# PYGB Alpha-1,4 glucan phosphorylase in Macaca mulatta

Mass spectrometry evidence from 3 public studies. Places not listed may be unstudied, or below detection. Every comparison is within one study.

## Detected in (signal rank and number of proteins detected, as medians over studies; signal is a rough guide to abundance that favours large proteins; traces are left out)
- skeletal muscle; #110 of 2000 (1 study)
- aortic arch; #170 of 4800 (1 study)
- heart; #190 of 3300 (1 study)
- hippocampus; #300 of 5800 (1 study)
- carotid artery; #280 of 4500 (1 study)
- supramarginal gyrus; #370 of 6200 (1 study)
- hypothalamus; #380 of 6100 (1 study)
- cecum; #410 of 6500 (1 study)
- lung; #440 of 6200 (1 study)
- thyroid gland; #410 of 5000 (1 study)
- pituitary gland; #580 of 7200 (1 study)
- superior temporal gyrus; #550 of 6000 (1 study)
- primary visual cortex; #270 of 1200 (1 study)
- skin of back; #580 of 5300 (1 study)
- dorsolateral prefrontal cortex; #270 of 1100 (1 study)
- entorhinal cortex; #300 of 1300 (1 study)
- frontal pole; #650 of 6000 (1 study)
- femoral vein; #500 of 3300 (1 study)
- spleen; #700 of 6400 (1 study)
- uterus; #630 of 4800 (1 study)
- femoral artery; #540 of 3500 (1 study)
- ovary; #710 of 4400 (1 study)
- adrenal gland; #910 of 7100 (1 study)
- fallopian tube; #910 of 6400 (1 study)
- ileocecum; #860 of 5300 (1 study)
- stomach; #1000 of 6600 (1 study)
- thymus; #1100 of 6800 (1 study)
- facial skin; #830 of 3400 (1 study)
- duodenum; #1200 of 5900 (1 study)
- kidney; #1300 of 5900 (1 study)
- liver; #1400 of 4900 (1 study)
- pancreas; #1600 of 5300 (1 study)

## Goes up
- water-insoluble vs water-soluble fraction, young, in lens nucleus of female rhesus macaques: quantified only in young insoluble (n=4)
- water-insoluble vs water-soluble fraction, old, in lens nucleus of female rhesus macaques: 7.6-fold (n=4)